== Mcm6, DNA replication licensing factor MCM6 in Rattus norvegicus ==

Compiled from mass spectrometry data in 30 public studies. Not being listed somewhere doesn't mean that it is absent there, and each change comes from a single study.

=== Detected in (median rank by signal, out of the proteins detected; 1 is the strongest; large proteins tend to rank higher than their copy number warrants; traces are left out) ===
- thymus	rank 130 of 3800 (1 study)
- R28 cells	rank 260 of 4200 (1 study)
- RCS cells	rank 290 of 3400 (1 study)
- INS-1 cells	rank 360 of 5000 (1 study)
- heart primordium	rank 470 of 7200 (1 study)
- astrocytes	rank 440 of 3700 (1 study)
- primitive heart tube	rank 660 of 7100 (1 study)
- INS-1E cells	rank 690 of 6300 (2 studies, 650 to 720)
- INS-1 832/13 cells	rank 490 of 3200 (1 study)
- PC12 cells	rank 950 of 3600 (3 studies, 440 to 1400)
- ovary	rank 840 of 2400 (1 study)
- C6 cells	rank 660 of 1300 (1 study)
- Sertoli cells	rank 1400 of 4400 (1 study)
- cultured neuronal cells	rank 1800 of 6300 (1 study)
- spermatids	rank 1500 of 4200 (1 study)
- cardiomyocytes	rank 1400 of 4000 (3 studies, 1200 to 2500)
- spermatocytes	rank 1600 of 4300 (1 study)
- spleen	rank 1500 of 2600 (1 study)
- NR8383 cells	rank 2400 of 6000 (1 study)
- cardiac fibroblasts	rank 1700 of 2800 (1 study)
- testis	rank 2600 of 5600 (1 study)
- skeletal muscle	rank 2100 of 3400 (1 study)
- bone marrow mesenchymal stromal cells	rank 4400 of 7300 (1 study)
- neurointermediate lobe of pituitary	rank 4500 of 7000 (1 study)

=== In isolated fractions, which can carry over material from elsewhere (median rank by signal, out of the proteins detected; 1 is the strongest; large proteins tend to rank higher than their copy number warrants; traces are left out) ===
- INS-1E cells, nucleus	rank 580 of 9300 (1 study)
- INS-1E cells, cytoplasm	rank 560 of 6800 (1 study)
- L6 myoblasts, membranes	rank 620 of 6200 (1 study)
- INS-1E cells, membranes	rank 2200 of 9300 (1 study)

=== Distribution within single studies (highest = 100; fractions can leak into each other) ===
- skeletal muscle 100, testis 57, lung 29, kidney 23
- tumor cell spheroids 100, microvascular fragment spheroids 24, angiotumoroids 15
- fractions of INS-1E cells: nucleus 100, cytoplasm 82, whole 46, membranes 11

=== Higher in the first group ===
- hippocampus of young (1.5-month-old) male rats | NHE6 knockout vs wild type | 1.4× (n=7)
- lung tissue of rats | 24 h after oleic acid vs before treatment | 1.5× (n=3)
- neonatal rat ventricular myocytes in culture | Tbx18 transduction vs GFP transduction | 1.5× (n=5)

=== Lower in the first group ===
- angiotumoroids of primary rat breast tumor cells co-cultured with adipose-derived microvascular fragments in low-attachment culture vs spheroids of primary rat breast tumor cells grown in low-attachment culture | angiotumoroid (tumor cells plus microvascular fragments) vs tumor cell spheroid | 6.7× (n=4)

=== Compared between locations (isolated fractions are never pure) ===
- Rattus norvegicus | cardiac fibroblasts vs cardiomyocytes | 1.5× lower (n=3)
- femoral bone tissue of rats | defect callus with scaffold vs contralateral bone, non-diabetic rats, 21 days | 1.8× lower (n=4)
- femoral bone tissue of rats | defect callus with scaffold vs contralateral bone, diabetic rats, 21 days | 2.3× lower (n=4)
- Rattus norvegicus INS-1E cells | membrane fraction vs total lysate | 5.2× lower (n=3)
- Rattus norvegicus INS-1E cells | nucleus vs total lysate | 2× higher (n=3)
- Rattus norvegicus | leg muscle vs kidney | 3.9× higher (n=4)
- Rattus norvegicus | testis vs kidney | 2.5× higher (n=4)